**ftsH – ATP-dependent zinc metalloprotease FtsH, Flavobacterium johnsoniae [A5FGN4]**

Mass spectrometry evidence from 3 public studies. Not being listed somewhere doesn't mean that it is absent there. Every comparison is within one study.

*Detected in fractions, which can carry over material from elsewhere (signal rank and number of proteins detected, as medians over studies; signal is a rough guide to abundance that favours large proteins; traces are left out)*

cultured cells, membranes  #50 of 1700 (2 studies, 11 to 88)
cultured cells, soluble fraction  #59 of 2400 (1 study)
cultured cells, culture medium  #290 of 1200 (1 study)
cultured cells, outer membrane  #440 of 1800 (1 study)